**Proteins of human EDTA blood plasma measured by timsTOF DDA-PASEF**

EDTA plasma from a single healthy donor was digested without depletion of abundant proteins using a rapid in-solution kit. The peptides were analysed on a timsTOF instrument by data-dependent PASEF acquisition with 30- and 50-minute gradients. The data served as a benchmark for a peptide-identification rescoring workflow that uses predicted fragment spectra, retention times and ion mobility.

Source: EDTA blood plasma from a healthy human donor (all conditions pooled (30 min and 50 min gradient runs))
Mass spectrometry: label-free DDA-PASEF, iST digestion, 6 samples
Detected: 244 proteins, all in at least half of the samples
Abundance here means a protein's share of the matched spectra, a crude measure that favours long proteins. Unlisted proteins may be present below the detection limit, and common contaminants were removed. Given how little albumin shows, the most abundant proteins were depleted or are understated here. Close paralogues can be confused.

Rank	Gene name	Protein name	Amount (ppm)	Detected in
1	APOB	Apolipoprotein B-100	82000	6/6
2	C3	Complement C3	50000	6/6
3	ALB	Albumin	44000	6/6
4	A2M	Alpha-2-macroglobulin	35000	6/6
5	FN1	Fibronectin	27000	6/6
6	TF	Serotransferrin	26000	6/6
7	C4B	Complement C4-B	23000	6/6
8	FGB	Fibrinogen beta chain	22000	6/6
9	CFH	Complement factor H	19000	6/6
10	SERPINA1	Alpha-1-antitrypsin	18000	6/6
11	CP	Ceruloplasmin	17000	6/6
12	FGA	Fibrinogen alpha chain	15000	6/6
13	APOA1	Apolipoprotein A-I	14000	6/6
14	GSN	Gelsolin	14000	6/6
15	APOA4	Apolipoprotein A-IV	14000	6/6
16	FGG	Fibrinogen gamma chain	14000	6/6
17	IGHG2	Immunoglobulin heavy constant gamma 2	14000	6/6
18	ITIH2	Inter-alpha-trypsin inhibitor heavy chain H2	13000	6/6
19	SERPINC1	Antithrombin-III	12000	6/6
20	ITIH4	Inter-alpha-trypsin inhibitor heavy chain H4	12000	6/6
21	SERPING1	Plasma protease C1 inhibitor	11000	6/6
22	C5	Complement C5	11000	6/6
23	KNG1	Kininogen-1	11000	6/6
24	PLG	Plasminogen	11000	6/6
25	HPX	Hemopexin	10000	6/6
26	HP	Haptoglobin	10000	6/6
27	SERPINA3	Alpha-1-antichymotrypsin	9500	6/6
28	IGHM	Immunoglobulin heavy constant mu	8900	6/6
29	GC	Vitamin D-binding protein	8500	6/6
30	F2	Prothrombin	8000	6/6
31	ITIH1	Inter-alpha-trypsin inhibitor heavy chain H1	7900	6/6
32	CFB	Complement factor B	7600	6/6
33	IGHA1	Immunoglobulin heavy constant alpha 1	7600	6/6
34	C7	Complement component C7	7000	6/6
35	CLU	Clusterin	6900	6/6
36	C1R	Complement C1r subcomponent	6600	6/6
37	KLKB1	Plasma kallikrein	6500	6/6
38	C1S	Complement C1s subcomponent	6500	6/6
39	HRG	Histidine-rich glycoprotein	6400	6/6
40	APOE	Apolipoprotein E	6000	6/6
41	P0DOX5	Immunoglobulin gamma-1 heavy chain	6000	6/6
42	A1BG	Alpha-1B-glycoprotein	5900	6/6
43	HBA1	Hemoglobin subunit alpha	5800	6/6
44	P0DOX8	Immunoglobulin lambda-1 light chain	5800	6/6
45	VTN	Vitronectin	5700	6/6
46	C4BPA	C4b-binding protein alpha chain	5700	6/6
47	TTR	Transthyretin	5700	6/6
48	SERPIND1	Heparin cofactor 2	5500	6/6
49	AGT	Angiotensinogen	5500	6/6
50	C2	Complement C2	5500	6/6
51	AFM	Afamin	5400	6/6
52	P0DOX7	Immunoglobulin kappa light chain	5100	6/6
53	LPA	Apolipoprotein(a)	5100	6/6
54	C6	Complement component C6	5000	6/6
55	F5	Coagulation factor V	4900	6/6
56	ITIH3	Inter-alpha-trypsin inhibitor heavy chain H3	4800	6/6
57	AZGP1	Zinc-alpha-2-glycoprotein	4700	6/6
58	ORM1	Alpha-1-acid glycoprotein 1	4700	6/6
59	IGHG4	Immunoglobulin heavy constant gamma 4	4400	6/6
60	C9	Complement component C9	4400	6/6
61	VWF	von Willebrand factor	4400	6/6
62	SERPINF1	Pigment epithelium-derived factor	4300	6/6
63	AMBP	Protein AMBP	4300	6/6
64	CFI	Complement factor I	4300	6/6
65	ACTB	Actin, cytoplasmic 1	4300	6/6
66	GPLD1	Phosphatidylinositol-glycan-specific phospholipase D	4300	6/6
67	APOH	Beta-2-glycoprotein 1	4200	6/6
68	F12	Coagulation factor XII	4100	6/6
69	CD5L	CD5 antigen-like	4000	6/6
70	IGFALS	Insulin-like growth factor-binding protein complex acid labile subunit	4000	6/6
71	SERPINF2	Alpha-2-antiplasmin	3900	6/6
72	RBP4	Retinol-binding protein 4	3800	6/6
73	ORM2	Alpha-1-acid glycoprotein 2	3700	6/6
74	PGLYRP2	N-acetylmuramoyl-L-alanine amidase	3500	6/6
75	C8B	Complement component C8 beta chain	3500	6/6
76	HABP2	Factor VII-activating protease	3300	6/6
77	F13B	Coagulation factor XIII B chain	3300	6/6
78	APOM	Apolipoprotein M	3300	6/6
79	SERPINA4	Kallistatin	3300	6/6
80	LUM	Lumican	3100	6/6
81	PROS1	Vitamin K-dependent protein S	3100	6/6
82	ECM1	Extracellular matrix protein 1	3000	6/6
83	C4BPB	C4b-binding protein beta chain	2800	6/6
84	IGHG3	Immunoglobulin heavy constant gamma 3	2800	6/6
85	LRG1	Leucine-rich alpha-2-glycoprotein	2800	6/6
86	ATRN	Attractin	2700	6/6
87	HBD	Hemoglobin subunit delta	2600	6/6
88	APCS	Serum amyloid P-component	2500	6/6
89	SERPINA6	Corticosteroid-binding globulin	2500	6/6
90	APOA2	Apolipoprotein A-II	2500	6/6
91	F13A1	Coagulation factor XIII A chain	2400	6/6
92	SERPINA7	Thyroxine-binding globulin	2300	6/6
93	APOD	Apolipoprotein D	2300	6/6
94	APOC1	Apolipoprotein C-I	2300	6/6
95	F9	Coagulation factor IX	2300	6/6
96	C8A	Complement component C8 alpha chain	2200	6/6
97	HPR	Haptoglobin-related protein	2200	6/6
98	APOL1	Apolipoprotein L1	2200	6/6
99	AHSG	Alpha-2-HS-glycoprotein	2100	6/6
100	CPN2	Carboxypeptidase N subunit 2	2100	6/6
101	PON1	Serum paraoxonase/arylesterase 1	2100	6/6
102	CPB2	Carboxypeptidase B2	2100	6/6
103	CPN1	Carboxypeptidase N catalytic chain	2100	6/6
104	SAA4	Serum amyloid A-4 protein	2100	6/6
105	CNDP1	Beta-Ala-His dipeptidase	2000	6/6
106	TGFBI	Transforming growth factor-beta-induced protein ig-h3	2000	6/6
107	C1QB	Complement C1q subcomponent subunit B	1900	6/6
108	PRG4	Proteoglycan 4	1900	6/6
109	IGLC2	Immunoglobulin lambda constant 2	1900	6/6
110	C1RL	Complement C1r subcomponent-like protein	1900	6/6
111	P0DOX2	Immunoglobulin alpha-2 heavy chain	1900	6/6
112	IGLV3-10	Immunoglobulin lambda variable 3-10	1800	6/6
113	P0DOX3	Immunoglobulin delta heavy chain	1800	6/6
114	IGHV3-15	Immunoglobulin heavy variable 3-15	1800	6/6
115	HBB	Hemoglobin subunit beta	1700	6/6
116	CLEC3B	Tetranectin	1700	6/6
117	FBLN1	Fibulin-1	1700	6/6
118	CFP	Properdin	1700	6/6
119	IGHV5-51	Immunoglobulin heavy variable 5-51	1700	6/6
120	F10	Coagulation factor X	1600	6/6
121	CFHR1	Complement factor H-related protein 1	1600	6/6
122	JCHAIN	Immunoglobulin J chain	1600	6/6
123	HGFAC	Hepatocyte growth factor activator serine protease	1600	6/6
124	SERPINA10	Protein Z-dependent protease inhibitor	1600	6/6
125	SERPINA5	Plasma serine protease inhibitor	1500	6/6
126	IGHV3-7	Immunoglobulin heavy variable 3-7	1500	6/6
127	LGALS3BP	Galectin-3-binding protein	1400	6/6
128	F11	Coagulation factor XI	1400	6/6
129	CFD	Complement factor D	1400	6/6
130	SHBG	Sex hormone-binding globulin	1300	6/6
131	SAA1	Serum amyloid A-1 protein	1300	6/6
132	CD14	Monocyte differentiation antigen CD14	1300	6/6
133	C1QC	Complement C1q subcomponent subunit C	1300	6/6
134	FCN3	Ficolin-3	1200	6/6
135	IGKV2-40	Immunoglobulin kappa variable 2-40	1200	6/6
136	IGLV9-49	Immunoglobulin lambda variable 9-49	1200	6/6
137	SELENOP	Selenoprotein P	1100	6/6
138	BCHE	Cholinesterase	1100	6/6
139	MASP1	Mannan-binding lectin serine protease 1	1100	6/6
140	IGKV2-30	Immunoglobulin kappa variable 2-30	1000	6/6
141	FETUB	Fetuin-B	970	6/6
142	IGHV3-72	Immunoglobulin heavy variable 3-72	970	6/6
143	C8G	Complement component C8 gamma chain	910	6/6
144	IGLV8-61	Immunoglobulin lambda variable 8-61	910	6/6
145	IGFBP3	Insulin-like growth factor-binding protein 3	900	6/6
146	IGKV1-6	Immunoglobulin kappa variable 1-6	900	6/6
147	GPX3	Glutathione peroxidase 3	900	6/6
148	APOC2	Apolipoprotein C-II	850	6/6
149	LBP	Lipopolysaccharide-binding protein	840	6/6
150	S100A9	Protein S100-A9	790	6/6
151	PROC	Vitamin K-dependent protein C	790	6/6
152	MST1	Hepatocyte growth factor-like protein	790	6/6
153	FCN2	Ficolin-2	790	6/6
154	CA1	Carbonic anhydrase 1	790	6/6
155	IGKV1-5	Immunoglobulin kappa variable 1-5	790	6/6
156	IGHV2-26	Immunoglobulin heavy variable 2-26	780	6/6
157	DBH	Dopamine beta-hydroxylase	780	6/6
158	PROZ	Vitamin K-dependent protein Z	730	6/6
159	IGKV3-7	Probable non-functional immunoglobulin kappa variable 3-7	730	6/6
160	APOC4	Apolipoprotein C-IV	730	6/6
161	IGLV4-69	Immunoglobulin lambda variable 4-69	730	6/6
162	IGKV3D-15	Immunoglobulin kappa variable 3D-15	730	6/6
163	IGKV3-20	Immunoglobulin kappa variable 3-20	730	6/6
164	IGLV3-16	Immunoglobulin lambda variable 3-16	720	6/6
165	BTD	Biotinidase	720	6/6
166	IGHV4-28	Immunoglobulin heavy variable 4-28	720	6/6
167	ANG	Angiogenin	670	6/6
168	PPBP	Platelet basic protein	670	6/6
169	APOC3	Apolipoprotein C-III	670	6/6
170	IGHV5-10-1	Immunoglobulin heavy variable 5-10-1	660	6/6
171	CD44	CD44 antigen	610	6/6
172	IGKV2D-29	Immunoglobulin kappa variable 2D-29	610	6/6
173	APOF	Apolipoprotein F	610	6/6
174	TNXB	Tenascin-X	600	6/6
175	IGKV2D-24	Probable non-functional immunoglobulin kappa variable 2D-24	600	6/6
176	FCGBP	IgGFc-binding protein	600	6/6
177	C4A	Complement C4-A	600	6/6
178	IGKV1-27	Immunoglobulin kappa variable 1-27	550	6/6
179	IGLV3-9	Immunoglobulin lambda variable 3-9	540	6/6
180	PTGDS	Prostaglandin-H2 D-isomerase	540	6/6
181	MAN1A1	Mannosyl-oligosaccharide 1,2-alpha-mannosidase IA	540	6/6
182	IGHV1-24	Immunoglobulin heavy variable 1-24	540	5/6
183	IGKV6D-21	Immunoglobulin kappa variable 6D-21	490	6/6
184	IGHV4-4	Immunoglobulin heavy variable 4-4	490	6/6
185	ADIPOQ	Adiponectin	490	6/6
186	IGHV3-38	Probable non-functional immunoglobulin heavy variable 3-38	480	6/6
187	IGHV6-1	Immunoglobulin heavy variable 6-1	480	6/6
188	IGHV3-23	Immunoglobulin heavy variable 3-23	480	6/6
189	CFHR2	Complement factor H-related protein 2	480	6/6
190	IGLV7-46	Immunoglobulin lambda variable 7-46	480	6/6
191	FCGR3B	Low affinity immunoglobulin gamma Fc region receptor III-B	480	6/6
192	ICAM2	Intercellular adhesion molecule 2	480	6/6
193	GP1BA	Platelet glycoprotein Ib alpha chain	480	6/6
194	IGKV4-1	Immunoglobulin kappa variable 4-1	480	6/6
195	PI16	Peptidase inhibitor 16	480	6/6
196	LDHA	L-lactate dehydrogenase A chain	430	4/6
197	VASN	Vasorin	420	5/6
198	IGHV3-64D	Immunoglobulin heavy variable 3-64D	420	5/6
199	CST3	Cystatin-C	420	6/6
200	NCAM1	Neural cell adhesion molecule 1	420	6/6
201	IGKV1D-13	Immunoglobulin kappa variable 1D-13	420	6/6
202	C1QA	Complement C1q subcomponent subunit A	420	6/6
203	H2BC12	Histone H2B type 1-K	420	6/6
204	QSOX1	Sulfhydryl oxidase 1	370	4/6
205	S100A8	Protein S100-A8	370	4/6
206	PIGR	Polymeric immunoglobulin receptor	370	5/6
207	CDH5	Cadherin-5	370	5/6
208	LCAT	Phosphatidylcholine-sterol acyltransferase	360	5/6
209	SELL	L-selectin	360	6/6
210	IGLV1-47	Immunoglobulin lambda variable 1-47	360	6/6
211	LAMP2	Lysosome-associated membrane glycoprotein 2	360	6/6
212	CRP	C-reactive protein	360	6/6
213	PPIA	Peptidyl-prolyl cis-trans isomerase A	360	6/6
214	GAPDH	Glyceraldehyde-3-phosphate dehydrogenase	360	6/6
215	IGHV4-39	Immunoglobulin heavy variable 4-39	360	6/6
216	MASP2	Mannan-binding lectin serine protease 2	360	5/6
217	VCAM1	Vascular cell adhesion protein 1	300	5/6
218	PRDX2	Peroxiredoxin-2	300	6/6
219	IGKV3-11	Immunoglobulin kappa variable 3-11	300	6/6
220	CETP	Cholesteryl ester transfer protein	300	6/6
221	THBS1	Thrombospondin-1	300	6/6
222	IGHV3-49	Immunoglobulin heavy variable 3-49	300	5/6
223	IGHV1-69D	Immunoglobulin heavy variable 1-69D	300	4/6
224	CFHR5	Complement factor H-related protein 5	300	5/6
225	IGHV3-43	Immunoglobulin heavy variable 3-43	240	6/6
226	IGLV1-51	Immunoglobulin lambda variable 1-51	240	4/6
227	IGHV2-70	Immunoglobulin heavy variable 2-70	240	5/6
228	PON3	Serum paraoxonase/lactonase 3	240	5/6
229	PEPD	Xaa-Pro dipeptidase	240	5/6
230	PLTP	Phospholipid transfer protein	240	5/6
231	CHL1	Neural cell adhesion molecule L1-like protein	240	5/6
232	PROCR	Endothelial protein C receptor	240	4/6
233	DNAAF1	Dynein axonemal assembly factor 1	240	4/6
234	BLVRB	Flavin reductase (NADPH)	180	4/6
235	ENO1	Alpha-enolase	180	4/6
236	FLNA	Filamin-A	180	4/6
237	ANPEP	Aminopeptidase N	180	4/6
238	LCP1	Plastin-2	180	4/6
239	TFRC	Transferrin receptor protein 1	180	4/6
240	CRISP3	Cysteine-rich secretory protein 3	180	4/6
241	MCAM	Cell surface glycoprotein MUC18	120	3/6
242	PCOLCE	Procollagen C-endopeptidase enhancer 1	120	3/6
243	APMAP	Adipocyte plasma membrane-associated protein	120	3/6
244	B2M	Beta-2-microglobulin	120	3/6

The highest-ranked proteins are the familiar secreted plasma proteins made mostly by the liver: apolipoproteins, complement components, fibrinogen chains, serpin protease inhibitors, and carriers such as transferrin, haptoglobin and hemopexin, along with immunoglobulins. The values are each protein's share of identified spectra, not amounts, and spectral counts favour very large proteins, so apolipoprotein B-100 and complement C3 rank above albumin even though albumin is far more abundant by mass. Because the plasma was not depleted, coverage is dominated by the more abundant proteins, and the hemoglobin alpha chain may reflect slight red-cell lysis. The six replicates are technical repeats of plasma from one donor.